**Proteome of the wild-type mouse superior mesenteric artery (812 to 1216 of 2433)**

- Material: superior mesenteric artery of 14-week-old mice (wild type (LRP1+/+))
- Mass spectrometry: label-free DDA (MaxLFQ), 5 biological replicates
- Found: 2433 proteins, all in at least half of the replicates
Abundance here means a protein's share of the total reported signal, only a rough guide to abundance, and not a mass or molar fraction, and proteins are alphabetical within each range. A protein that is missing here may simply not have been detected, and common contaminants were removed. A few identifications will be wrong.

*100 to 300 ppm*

| gene name | accession | protein name |
| --- | --- | --- |
| Acaa1a | Q921H8 | 3-ketoacyl-CoA thiolase A, peroxisomal |
| Adh5 | P28474 | Alcohol dehydrogenase class-3 |
| Akr1a1 | Q9JII6 | Aldo-keto reductase family 1 member A1 |
| Atp6v1b2 | P62814 | V-type proton ATPase subunit B, brain isoform |
| Col4a6 | B1AVK5 | Collagen, type IV, alpha 6 |
| Copa | Q8CIE6 | Coatomer subunit alpha |
| Ddx1 | Q91VR5 | ATP-dependent RNA helicase DDX1 |
| Eci1 | P42125 | Enoyl-CoA delta isomerase 1, mitochondrial |
| Eef1b | O70251 | Elongation factor 1-beta |
| Emilin1 | Q99K41 | EMILIN-1 |
| Ermp1 | Q3UVK0 | Endoplasmic reticulum metallopeptidase 1 |
| Erp44 | Q9D1Q6 | Endoplasmic reticulum resident protein 44 |
| Glipr2 | Q9CYL5 | Golgi-associated plant pathogenesis-related protein 1 |
| Hnrnpul2 | Q00PI9 | Heterogeneous nuclear ribonucleoprotein U-like protein 2 |
| Hsd17b12 | O70503 | Very-long-chain 3-oxoacyl-CoA reductase |
| Icam2 | P35330 | Intercellular adhesion molecule 2 |
| Lman1 | Q9D0F3 | Protein ERGIC-53 |
| Map1b | P14873 | Microtubule-associated protein 1B |
| Nt5e | Q61503 | 5'-nucleotidase |
| Pcyox1l | Q8C7K6 | Prenylcysteine oxidase 1-like |
| Podn | Q7TQ62 | Podocan |
| Prdx3 | P20108 | Thioredoxin-dependent peroxide reductase, mitochondrial |
| Prnp | P04925 | Major prion protein |
| Psmb7 | P70195 | Proteasome subunit beta type-7 |
| Rpl19 | P84099 | Large ribosomal subunit protein eL19 |
| Selenbp1 | P17563 | Methanethiol oxidase |
| Septin9 | Q80UG5 | Septin-9 |
| Sfxn1 | Q99JR1 | Sideroflexin-1 |
| Sod1 | P08228 | Superoxide dismutase [Cu-Zn] |
| Sorbs3 | Q9R1Z8 | Vinexin |
| Thbs1 | P35441 | Thrombospondin-1 |
| Ugp2 | Q91ZJ5 | UTP--glucose-1-phosphate uridylyltransferase |
| Wasl | Q91YD9 | Actin nucleation-promoting factor WASL |

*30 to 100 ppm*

| gene | protein id | protein name |
| --- | --- | --- |
| Acads | Q07417 | Short-chain specific acyl-CoA dehydrogenase, mitochondrial |
| Acadsb | Q9DBL1 | Short/branched chain specific acyl-CoA dehydrogenase, mitochondrial |
| Add1 | Q9QYC0 | Alpha-adducin |
| Adpgk | Q8VDL4 | ADP-dependent glucokinase |
| Agk | Q9ESW4 | Acylglycerol kinase, mitochondrial |
| Agrn | A2ASQ1 | Agrin |
| Ahcyl1 | Q80SW1 | S-adenosylhomocysteine hydrolase-like protein 1 |
| Aifm1 | Q9Z0X1 | Apoptosis-inducing factor 1, mitochondrial |
| Aimp1 | P31230 | Aminoacyl tRNA synthase complex-interacting multifunctional protein 1 |
| Ak2 | Q9WTP6 | Adenylate kinase 2, mitochondrial |
| Ak3 | Q9WTP7 | GTP:AMP phosphotransferase AK3, mitochondrial |
| Akr1b10 | G5E895 | Aldo-keto reductase family 1, member B10 (aldose reductase) |
| Akr1e2 | Q9DCT1 | 1,5-anhydro-D-fructose reductase |
| Akr7a2 | Q8CG76 | Aflatoxin B1 aldehyde reductase member 2 |
| Aldh4a1 | Q8CHT0 | Delta-1-pyrroline-5-carboxylate dehydrogenase, mitochondrial |
| Anp32a | O35381 | Acidic leucine-rich nuclear phosphoprotein 32 family member A |
| Ap2a1 | P17426 | AP-2 complex subunit alpha-1 |
| Apex1 | P28352 | DNA repair nuclease/redox regulator APEX1 |
| Apoa1 | Q00623 | Apolipoprotein A-I |
| Apoe | P08226 | Apolipoprotein E |
| Apoo | Q9DCZ4 | MICOS complex subunit Mic26 |
| Apool | Q78IK4 | MICOS complex subunit Mic27 |
| Arcn1 | Q5XJY5 | Coatomer subunit delta |
| Arf6 | P62331 | ADP-ribosylation factor 6 |
| Arpc5l | Q9D898 | Actin-related protein 2/3 complex subunit 5-like protein |
| Asl | Q91YI0 | Argininosuccinate lyase |
| Atic | Q9CWJ9 | Bifunctional purine biosynthesis protein ATIC |
| Atl2 | Q6PA06 | Atlastin-2 |
| Atp2b1 | G5E829 | Plasma membrane calcium-transporting ATPase 1 |
| Atp6v1a | P50516 | V-type proton ATPase catalytic subunit A |
| Bcat2 | O35855 | Branched-chain-amino-acid aminotransferase, mitochondrial |
| Blvrb | Q923D2 | Flavin reductase (NADPH) |
| C3 | P01027 | Complement C3 |
| C4b | P01029 | Complement C4-B |
| Cab39 | Q06138 | Calcium-binding protein 39 |
| Calm1 | P0DP26 | Calmodulin-1 |
| Cap2 | Q9CYT6 | Adenylyl cyclase-associated protein 2 |
| Cask | O70589 | Peripheral plasma membrane protein CASK |
| Cat | P24270 | Catalase |
| Cbr1 | P48758 | Carbonyl reductase [NADPH] 1 |
| Cbx1 | P83917 | Chromobox protein homolog 1 |
| Cbx3 | P23198 | Chromobox protein homolog 3 |
| Cct5 | P80316 | T-complex protein 1 subunit epsilon |
| Cd44 | P15379 | CD44 antigen |
| Cd59a | O55186 | CD59A glycoprotein |
| Cd82 | P40237 | CD82 antigen |
| Cdipt | Q8VDP6 | CDP-diacylglycerol--inositol 3-phosphatidyltransferase |
| Cfhr4 | E9Q8B5 | Complement factor H-related 4 |
| Chchd6 | Q91VN4 | MICOS complex subunit Mic25 |
| Chmp4b | Q9D8B3 | Charged multivesicular body protein 4b |
| Clec3b | P43025 | Tetranectin |
| Clybl | Q8R4N0 | Citramalyl-CoA lyase, mitochondrial |
| Cnn3 | Q9DAW9 | Calponin-3 |
| Col3a1 | P08121 | Collagen alpha-1(III) chain |
| Comt | O88587 | Catechol O-methyltransferase |
| Copb1 | Q9JIF7 | Coatomer subunit beta |
| Copb2 | O55029 | Coatomer subunit beta' |
| Copg1 | Q9QZE5 | Coatomer subunit gamma-1 |
| Crat | P47934 | Carnitine O-acetyltransferase |
| Crk | Q64010 | Adapter molecule crk |
| Csad | Q9DBE0 | Cysteine sulfinic acid decarboxylase |
| Csnk2a1 | Q60737 | Casein kinase II subunit alpha |
| Ctnna1 | P26231 | Catenin alpha-1 |
| Ctnnd1 | P30999 | Catenin delta-1 |
| Ctsb | P10605 | Cathepsin B |
| Cttn | Q60598 | Src substrate cortactin |
| Cyb5r1 | Q9DB73 | NADH-cytochrome b5 reductase 1 |
| Cybc1 | Q3TYS2 | Cytochrome b-245 chaperone 1 |
| Cyfip1 | Q7TMB8 | Cytoplasmic FMR1-interacting protein 1 |
| Cyp20a1 | Q8BKE6 | Cytochrome P450 20A1 |
| Dapk3 | O54784 | Death-associated protein kinase 3 |
| Dbn1 | Q9QXS6 | Drebrin |
| Dbt | P53395 | Lipoamide acyltransferase component of branched-chain alpha-keto acid dehydrogenase complex, mitochondrial |
| Ddb1 | Q3U1J4 | DNA damage-binding protein 1 |
| Ddx3x | Q62167 | ATP-dependent RNA helicase DDX3X |
| Degs1 | O09005 | Sphingolipid delta(4)-desaturase DES1 |
| Dhrs1 | Q99L04 | Dehydrogenase/reductase SDR family member 1 |
| Dhx9 | O70133 | ATP-dependent RNA helicase A |
| Dnpep | Q9Z2W0 | Aspartyl aminopeptidase |
| Dock7 | Q8R1A4 | Dedicator of cytokinesis protein 7 |
| Dtna | Q9D2N4 | Dystrobrevin alpha |
| Dusp3 | Q9D7X3 | Dual specificity protein phosphatase 3 |
| Dync1li1 | Q8R1Q8 | Cytoplasmic dynein 1 light intermediate chain 1 |
| Dysf | Q9ESD7 | Dysferlin |
| Ech1 | O35459 | Delta(3,5)-Delta(2,4)-dienoyl-CoA isomerase, mitochondrial |
| Ecm1 | Q61508 | Extracellular matrix protein 1 |
| Efemp2 | Q9WVJ9 | EGF-containing fibulin-like extracellular matrix protein 2 |
| Efhd1 | Q9D4J1 | EF-hand domain-containing protein D1 |
| Eif2s1 | Q6ZWX6 | Eukaryotic translation initiation factor 2 subunit 1 |
| Eif2s2 | Q99L45 | Eukaryotic translation initiation factor 2 subunit 2 |
| Eif2s3x | Q9Z0N1 | Eukaryotic translation initiation factor 2 subunit 3, X-linked |
| Eif3b | Q8JZQ9 | Eukaryotic translation initiation factor 3 subunit B |
| Eif3d | O70194 | Eukaryotic translation initiation factor 3 subunit D |
| Eif3g | Q9Z1D1 | Eukaryotic translation initiation factor 3 subunit G |
| Eif3i | Q9QZD9 | Eukaryotic translation initiation factor 3 subunit I |
| Eif3j2 | Q66JS6 | Eukaryotic translation initiation factor 3 subunit J-B |
| Eif3l | Q8QZY1 | Eukaryotic translation initiation factor 3 subunit L |
| Eif4h | Q9WUK2 | Eukaryotic translation initiation factor 4H |
| Emb | P21995 | Embigin |
| Emc7 | Q9EP72 | Endoplasmic reticulum membrane protein complex subunit 7 |
| Emd | O08579 | Emerin |
| Epn2 | Q8CHU3 | Epsin-2 |
| Erlin2 | Q8BFZ9 | Erlin-2 |
| Ero1a | Q8R180 | ERO1-like protein alpha |
| Erp29 | P57759 | Endoplasmic reticulum resident protein 29 |
| Esam | Q925F2 | Endothelial cell-selective adhesion molecule |
| Esd | Q9R0P3 | S-formylglutathione hydrolase |
| F11r | O88792 | Junctional adhesion molecule A |
| Fabp4 | P04117 | Fatty acid-binding protein, adipocyte |
| Fam3c | Q91VU0 | Protein FAM3C |
| Filip1l | Q6P6L0 | Filamin A-interacting protein 1-like |
| Fkbp10 | Q61576 | Peptidyl-prolyl cis-trans isomerase FKBP10 |
| Fkbp9 | Q9Z247 | Peptidyl-prolyl cis-trans isomerase FKBP9 |
| Flii | Q9JJ28 | Protein flightless-1 homolog |
| Flnb | Q80X90 | Filamin-B |
| Fus | P56959 | RNA-binding protein FUS |
| G3bp1 | P97855 | Ras GTPase-activating protein-binding protein 1 |
| G6pdx | Q00612 | Glucose-6-phosphate 1-dehydrogenase X |
| Gc | P21614 | Vitamin D-binding protein |
| Glod4 | Q9CPV4 | Glyoxalase domain-containing protein 4 |
| Gls | D3Z7P3 | Glutaminase kidney isoform, mitochondrial |
| Gnai3 | Q9DC51 | Guanine nucleotide-binding protein G(i) subunit alpha-3 |
| Golim4 | Q8BXA1 | Golgi integral membrane protein 4 |
| Got1 | P05201 | Aspartate aminotransferase, cytoplasmic |
| Gsr | P47791 | Glutathione reductase, mitochondrial |
| Gstk1 | Q9DCM2 | Glutathione S-transferase kappa 1 |
| Gstm5 | P48774 | Glutathione S-transferase Mu 5 |
| Gstt1 | Q64471 | Glutathione S-transferase theta-1 |
| Gucy1b1 | O54865 | Guanylate cyclase soluble subunit beta-1 |
| H1f10 | Q80ZM5 | H1 histone family, member X |
| Hacd3 | Q8K2C9 | Very-long-chain (3R)-3-hydroxyacyl-CoA dehydratase 3 |
| Hars1 | Q61035 | Histidine--tRNA ligase, cytoplasmic |
| Hdlbp | Q8VDJ3 | Vigilin |
| Hibch | Q8QZS1 | 3-hydroxyisobutyryl-CoA hydrolase, mitochondrial |
| Hmga1 | P17095 | High mobility group protein HMG-I/HMG-Y |
| Hnrnpf | Q9Z2X1 | Heterogeneous nuclear ribonucleoprotein F |
| Hnrnph1 | O35737 | Heterogeneous nuclear ribonucleoprotein H |
| Hnrnph3 | D3Z3N4 | Heterogeneous nuclear ribonucleoprotein H3 |
| Hnrnpr | Q8VHM5 | Heterogeneous nuclear ribonucleoprotein R |
| Hp1bp3 | Q3TEA8 | Heterochromatin protein 1-binding protein 3 |
| Hsd17b4 | P51660 | Peroxisomal multifunctional enzyme type 2 |
| Hyou1 | Q9JKR6 | Hypoxia up-regulated protein 1 |
| Inpp4a | Q9EPW0 | Inositol polyphosphate-4-phosphatase type I A |
| Irag1 | Q9WUX5 | Inositol 1,4,5-triphosphate receptor associated 1 |
| Itga7 | Q61738 | Integrin alpha-7 |
| Itga9 | B8JK39 | Integrin alpha-9 |
| Itih1 | Q61702 | Inter-alpha-trypsin inhibitor heavy chain H1 |
| Itpr1 | P11881 | Inositol 1,4,5-trisphosphate-gated calcium channel ITPR1 |
| Ivd | Q9JHI5 | Isovaleryl-CoA dehydrogenase, mitochondrial |
| Jam3 | Q9D8B7 | Junctional adhesion molecule C |
| Kdelr2 | Q9CQM2 | ER lumen protein-retaining receptor 2 |
| Kdsr | Q6GV12 | 3-ketodihydrosphingosine reductase |
| Kgd4 | Q9CQX8 | Alpha-ketoglutarate dehydrogenase component 4 |
| Kif5b | Q61768 | Kinesin-1 heavy chain |
| Kpnb1 | P70168 | Importin subunit beta-1 |
| Kras | P32883 | GTPase KRas |
| Lama2 | Q60675 | Laminin subunit alpha-2 |
| Lamb1 | P02469 | Laminin subunit beta-1 |
| Lap3 | Q9CPY7 | Cytosol aminopeptidase |
| Lasp1 | Q61792 | LIM and SH3 domain protein 1 |
| Lemd2 | Q6DVA0 | LEM domain-containing protein 2 |
| Letm1 | Q9Z2I0 | Mitochondrial proton/calcium exchanger protein |
| Lmbrd1 | Q8K0B2 | Lysosomal cobalamin transport escort protein LMBD1 |
| Lnpep | Q8C129 | Leucyl-cystinyl aminopeptidase |
| Lonp1 | Q8CGK3 | Lon protease homolog, mitochondrial |
| Lpar1 | P61793 | Lysophosphatidic acid receptor 1 |
| Lsamp | Q8BLK3 | Limbic system-associated membrane protein |
| Lta4h | P24527 | Leukotriene A-4 hydrolase |
| Ltbp1 | Q8CG19 | Latent-transforming growth factor beta-binding protein 1 |
| Macf1 | Q9QXZ0 | Microtubule-actin cross-linking factor 1, isoforms 1/2/3/4 |
| Macroh2a2 | Q8CCK0 | Core histone macro-H2A.2 |
| Magoh | P61327 | Protein mago nashi homolog |
| Magt1 | Q9CQY5 | Dolichyl-diphosphooligosaccharide--protein glycosyltransferase subunit MAGT1 |
| Map4 | P27546 | Microtubule-associated protein 4 |
| Mapk1 | P63085 | Mitogen-activated protein kinase 1 |
| Mapre1 | Q61166 | Microtubule-associated protein RP/EB family member 1 |
| Matr3 | Q8K310 | Matrin-3 |
| Mboat7 | Q8CHK3 | Membrane-bound acylglycerophosphatidylinositol O-acyltransferase MBOAT7 |
| Mesd | Q9ERE7 | LRP chaperone MESD |
| Mfsd10 | Q9D2V8 | Major facilitator superfamily domain-containing protein 10 |
| Mogs | Q80UM7 | Mannosyl-oligosaccharide glucosidase |
| Mpc2 | Q9D023 | Mitochondrial pyruvate carrier 2 |
| Mrc1 | Q61830 | Macrophage mannose receptor 1 |
| Mta2 | Q9R190 | Metastasis-associated protein MTA2 |
| Mtap | Q9CQ65 | S-methyl-5'-thioadenosine phosphorylase |
| Mtch1 | Q791T5 | Mitochondrial carrier homolog 1 |
| Mtnd1 | P03888 | NADH-ubiquinone oxidoreductase chain 1 |
| Mtnd4 | P03911 | NADH-ubiquinone oxidoreductase chain 4 |
| Mvp | Q9EQK5 | Major vault protein |
| Myo1d | Q5SYD0 | Unconventional myosin-Id |
| Myo1e | E9Q634 | Unconventional myosin-Ie |
| Naalad2 | Q9CZR2 | N-acetylated-alpha-linked acidic dipeptidase 2 |
| Nap1l1 | P28656 | Nucleosome assembly protein 1-like 1 |
| Nap1l4 | Q78ZA7 | Nucleosome assembly protein 1-like 4 |
| Naxd | Q9CZ42 | ATP-dependent (S)-NAD(P)H-hydrate dehydratase |
| Ncstn | P57716 | Nicastrin |
| Ndufa10 | Q99LC3 | NADH dehydrogenase [ubiquinone] 1 alpha subcomplex subunit 10, mitochondrial |
| Ndufa12 | Q7TMF3 | NADH dehydrogenase [ubiquinone] 1 alpha subcomplex subunit 12 |
| Ndufa6 | Q9CQZ5 | NADH dehydrogenase [ubiquinone] 1 alpha subcomplex subunit 6 |
| Ndufb11 | O09111 | NADH dehydrogenase [ubiquinone] 1 beta subcomplex subunit 11, mitochondrial |
| Ndufb8 | Q9D6J5 | NADH dehydrogenase [ubiquinone] 1 beta subcomplex subunit 8, mitochondrial |
| Ndufb9 | Q9CQJ8 | NADH dehydrogenase [ubiquinone] 1 beta subcomplex subunit 9 |
| Ndufs2 | Q91WD5 | NADH dehydrogenase [ubiquinone] iron-sulfur protein 2, mitochondrial |
| Ndufs3 | Q9DCT2 | NADH dehydrogenase [ubiquinone] iron-sulfur protein 3, mitochondrial |
| Ndufs7 | Q9DC70 | NADH dehydrogenase [ubiquinone] iron-sulfur protein 7, mitochondrial |
| Ndufv1 | Q91YT0 | NADH dehydrogenase [ubiquinone] flavoprotein 1, mitochondrial |
| Nedd4 | P46935 | E3 ubiquitin-protein ligase NEDD4 |
| Nes | Q6P5H2 | Nestin |
| Nfic | P70255 | Nuclear factor 1 C-type |
| Nherf2 | Q9JHL1 | Na(+)/H(+) exchange regulatory cofactor NHE-RF2 |
| Niban2 | Q8R1F1 | Protein Niban 2 |
| Nipsnap2 | O55126 | Protein NipSnap homolog 2 |
| Nme1 | P15532 | Nucleoside diphosphate kinase A |
| Npepps | Q11011 | Puromycin-sensitive aminopeptidase |
| Nrm | Q8VC65 | Nurim |
| Ntn1 | O09118 | Netrin-1 |
| Ola1 | Q9CZ30 | Obg-like ATPase 1 |
| Opa1 | P58281 | Dynamin-like GTPase OPA1, mitochondrial |
| Osbp | Q3B7Z2 | Oxysterol-binding protein 1 |
| Ostf1 | Q62422 | Osteoclast-stimulating factor 1 |
| Oxsr1 | Q6P9R2 | Serine/threonine-protein kinase OSR1 |
| Pa2g4 | P50580 | Proliferation-associated protein 2G4 |
| Pabpc1 | P29341 | Polyadenylate-binding protein 1 |
| Pafah1b1 | P63005 | Platelet-activating factor acetylhydrolase IB subunit beta |
| Park7 | Q99LX0 | Parkinson disease protein 7 homolog |
| Pawr | Q925B0 | PRKC apoptosis WT1 regulator protein |
| Pbxip1 | Q3TVI8 | Pre-B-cell leukemia transcription factor-interacting protein 1 |
| Pck2 | Q8BH04 | Phosphoenolpyruvate carboxykinase [GTP], mitochondrial |
| Pcolce | Q61398 | Procollagen C-endopeptidase enhancer 1 |
| Pdap1 | Q3UHX2 | 28 kDa heat- and acid-stable phosphoprotein |
| Pdcd10 | Q8VE70 | Programmed cell death protein 10 |
| Pdcd6ip | Q9WU78 | Programmed cell death 6-interacting protein |
| Pdcl3 | Q8BVF2 | Phosducin-like protein 3 |
| Pdlim4 | P70271 | PDZ and LIM domain protein 4 |
| Pebp1 | P70296 | Phosphatidylethanolamine-binding protein 1 |
| Pfkl | P12382 | ATP-dependent 6-phosphofructokinase, liver type |
| Pfkm | P47857 | ATP-dependent 6-phosphofructokinase, muscle type |
| Pgd | Q9DCD0 | 6-phosphogluconate dehydrogenase, decarboxylating |
| Pi16 | Q9ET66 | Peptidase inhibitor 16 |
| Picalm | Q7M6Y3 | Phosphatidylinositol-binding clathrin assembly protein |
| Plcd1 | Q8R3B1 | 1-phosphatidylinositol 4,5-bisphosphate phosphodiesterase delta-1 |
| Plpp1 | Q61469 | Phospholipid phosphatase 1 |
| Plscr3 | Q9JIZ9 | Phospholipid scramblase 3 |
| Pltp | P55065 | Phospholipid transfer protein |
| Poglut3 | G5E897 | Protein O-glucosyltransferase 3 |
| Pon2 | Q62086 | Serum paraoxonase/arylesterase 2 |
| Prdx6 | O08709 | Peroxiredoxin-6 |
| Prkacb | P68181 | cAMP-dependent protein kinase catalytic subunit beta |
| Prkar1a | Q9DBC7 | cAMP-dependent protein kinase type I-alpha regulatory subunit |
| Prpf19 | Q99KP6 | Pre-mRNA-processing factor 19 |
| Prps2 | Q9CS42 | Ribose-phosphate pyrophosphokinase 2 |
| Prxl2a | Q9CYH2 | Peroxiredoxin-like 2A |
| Psip1 | Q99JF8 | PC4 and SFRS1-interacting protein |
| Psma5 | Q9Z2U1 | Proteasome subunit alpha type-5 |
| Psmb2 | Q9R1P3 | Proteasome subunit beta type-2 |
| Psmc2 | P46471 | 26S proteasome regulatory subunit 7 |
| Psmd1 | Q3TXS7 | 26S proteasome non-ATPase regulatory subunit 1 |
| Psmd11 | Q8BG32 | 26S proteasome non-ATPase regulatory subunit 11 |
| Psmd12 | Q9D8W5 | 26S proteasome non-ATPase regulatory subunit 12 |
| Psmd7 | P26516 | 26S proteasome non-ATPase regulatory subunit 7 |
| Ptges3 | Q9R0Q7 | Prostaglandin E synthase 3 |
| Ptgfrn | Q9WV91 | Prostaglandin F2 receptor negative regulator |
| Ptma | P26350 | Prothymosin alpha |
| Ptp4a2 | O70274 | Protein tyrosine phosphatase type IVA 2 |
| Ptpa | P58389 | Serine/threonine-protein phosphatase 2A activator |
| Ptrh2 | Q8R2Y8 | Peptidyl-tRNA hydrolase 2, mitochondrial |
| Qars1 | Q8BML9 | Glutamine--tRNA ligase |
| Rab35 | Q6PHN9 | Ras-related protein Rab-35 |
| Rab3gap1 | Q80UJ7 | Rab3 GTPase-activating protein catalytic subunit |
| Rab6b | P61294 | Ras-related protein Rab-6B |
| Rab8a | P55258 | Ras-related protein Rab-8A |
| Ranbp1 | P34022 | Ran-specific GTPase-activating protein |
| Rars1 | Q9D0I9 | Arginine--tRNA ligase, cytoplasmic |
| Rbbp4 | Q60972 | Histone-binding protein RBBP4 |
| Rbbp7 | Q60973 | Histone-binding protein RBBP7 |
| Rbm8a | Q9CWZ3 | RNA-binding protein 8A |
| Rdh11 | Q9QYF1 | Retinol dehydrogenase 11 |
| Rdx | P26043 | Radixin |
| Rexo2 | Q9D8S4 | Oligoribonuclease, mitochondrial |
| Rhob | P62746 | Rho-related GTP-binding protein RhoB |
| Rock1 | P70335 | Rho-associated protein kinase 1 |
| Rock2 | P70336 | Rho-associated protein kinase 2 |
| Rpl13a | P19253 | Large ribosomal subunit protein uL13 |
| Rpl14 | Q9CR57 | Large ribosomal subunit protein eL14 |
| Rpl18 | P35980 | Large ribosomal subunit protein eL18 |
| Rpl23 | P62830 | Large ribosomal subunit protein uL14 |
| Rpl23a | P62751 | Large ribosomal subunit protein uL23 |
| Rpl24 | Q8BP67 | Large ribosomal subunit protein eL24 |
| Rpl26 | P61255 | Large ribosomal subunit protein uL24 |
| Rpl3 | P27659 | Large ribosomal subunit protein uL3 |
| Rpl32 | P62911 | Large ribosomal subunit protein eL32 |
| Rpl38 | Q9JJI8 | Large ribosomal subunit protein eL38 |
| Rpl4 | Q9D8E6 | Large ribosomal subunit protein uL4 |
| Rpl6 | P47911 | Large ribosomal subunit protein eL6 |
| Rpl7 | P14148 | Large ribosomal subunit protein uL30 |
| Rpl7a | P12970 | Large ribosomal subunit protein eL8 |
| Rps24 | P62849 | Small ribosomal subunit protein eS24 |
| Rps27l | Q6ZWY3 | Small ribosomal subunit protein eS27-like |
| Rps6 | P62754 | Small ribosomal subunit protein eS6 |
| Rps8 | P62242 | Small ribosomal subunit protein eS8 |
| Ruvbl1 | P60122 | RuvB-like 1 |
| Ruvbl2 | Q9WTM5 | RuvB-like 2 |
| Sars1 | P26638 | Serine--tRNA ligase, cytoplasmic |
| Scamp2 | Q9ERN0 | Secretory carrier-associated membrane protein 2 |
| Scp2 | P32020 | Sterol carrier protein 2 |
| Sdcbp | O08992 | Syntenin-1 |
| Sec11a | Q9R0P6 | Signal peptidase complex catalytic subunit SEC11A |
| Sec62 | Q8BU14 | Translocation protein SEC62 |
| Sec63 | Q8VHE0 | Translocation protein SEC63 homolog |
| Septin5 | Q9Z2Q6 | Septin-5 |
| Septin6 | Q9R1T4 | Septin-6 |
| Serbp1 | Q9CY58 | SERPINE1 mRNA-binding protein 1 |
| Serpina1b | P22599 | Alpha-1-antitrypsin 1-2 |
| Serpina3k | P07759 | Serine protease inhibitor A3K |
| Serpinf1 | P97298 | Pigment epithelium-derived factor |
| Serping1 | P97290 | Plasma protease C1 inhibitor |
| Set | Q9EQU5 | Protein SET |
| Sh3bgrl | Q9JJU8 | Adapter Sh3bgrl |
| Sigmar1 | O55242 | Sigma non-opioid intracellular receptor 1 |
| Slc1a5 | P51912 | Neutral amino acid transporter B(0) |
| Slc25a12 | Q8BH59 | Electrogenic aspartate/glutamate antiporter SLC25A12, mitochondrial |
| Slc39a7 | Q31125 | Zinc transporter SLC39A7 |
| Slc3a2 | P10852 | Amino acid transporter heavy chain SLC3A2 |
| Slc44a1 | Q6X893 | Choline transporter-like protein 1 |
| Snrpa | Q62189 | U1 small nuclear ribonucleoprotein A |
| Snrpd2 | P62317 | Small nuclear ribonucleoprotein Sm D2 |
| Snrpe | P62305 | Small nuclear ribonucleoprotein E |
| Snta1 | Q61234 | Alpha-1-syntrophin |
| Snx18 | Q91ZR2 | Sorting nexin-18 |
| Srsf7 | Q8BL97 | Serine/arginine-rich splicing factor 7 |
| Ssb | P32067 | Lupus La protein homolog |
| Steap3 | Q8CI59 | Metalloreductase STEAP3 |
| Stt3b | Q3TDQ1 | Dolichyl-diphosphooligosaccharide--protein glycosyltransferase subunit STT3B |
| Stx12 | Q9ER00 | Syntaxin-12 |
| Sun2 | Q8BJS4 | SUN domain-containing protein 2 |
| Susd5 | G3UW60 | Sushi domain-containing 5 |
| Syncrip | Q7TMK9 | Heterogeneous nuclear ribonucleoprotein Q |
| Synpo | Q8CC35 | Synaptopodin |
| Tardbp | Q921F2 | TAR DNA-binding protein 43 |
| Tbca | P48428 | Tubulin-specific chaperone A |
| Tbcb | Q9D1E6 | Tubulin-folding cofactor B |
| Tcp1 | P11983 | T-complex protein 1 subunit alpha |
| Tecr | Q9CY27 | Very-long-chain enoyl-CoA reductase |
| Tmbim1 | Q8BJZ3 | Protein lifeguard 3 |
| Tmbim6 | Q9D2C7 | Bax inhibitor 1 |
| Tmco1 | Q921L3 | Calcium load-activated calcium channel |
| Tmed3 | Q78IS1 | Transmembrane emp24 domain-containing protein 3 |
| Tmem11 | Q8BK08 | Transmembrane protein 11, mitochondrial |
| Tmem254 | P0DN89 | Transmembrane protein 254 |
| Tmem33 | Q9CR67 | Transmembrane protein 33 |
| Tmem65 | Q4VAE3 | Transmembrane protein 65 |
| Tmod3 | Q9JHJ0 | Tropomodulin-3 |
| Tmx3 | Q8BXZ1 | Protein disulfide-isomerase TMX3 |
| Tmx4 | Q8C0L0 | Thioredoxin-related transmembrane protein 4 |
| Tns2 | Q8CGB6 | Tensin-2 |
| Tomm70 | Q9CZW5 | Mitochondrial import receptor subunit TOM70 |
| Tpt1 | P63028 | Translationally-controlled tumor protein |
| Trappc5 | Q9CQA1 | Trafficking protein particle complex subunit 5 |
| Tspan4 | Q9DCK3 | Tetraspanin-4 |
| Twf1 | Q91YR1 | Twinfilin-1 |
| Ube2d3 | P61079 | Ubiquitin-conjugating enzyme E2 D3 |
| Ugt1a7 | Q6ZQM8 | UDP-glucuronosyltransferase 1A7 |
| Usp5 | P56399 | Ubiquitin carboxyl-terminal hydrolase 5 |
| Vapb | Q9QY76 | Vesicle-associated membrane protein-associated protein B |
| Vars1 | Q9Z1Q9 | Valine--tRNA ligase |
| Vkorc1 | Q9CRC0 | Vitamin K epoxide reductase complex subunit 1 |
| Vps29 | Q9QZ88 | Vacuolar protein sorting-associated protein 29 |
| Vps35 | Q9EQH3 | Vacuolar protein sorting-associated protein 35 |
| Vti1b | O88384 | Vesicle transport through interaction with t-SNAREs homolog 1B |
| Vwa5a | Q99KC8 | von Willebrand factor A domain-containing protein 5A |
| Yars1 | Q91WQ3 | Tyrosine--tRNA ligase, cytoplasmic |
| Zmpste24 | Q80W54 | CAAX prenyl protease 1 homolog |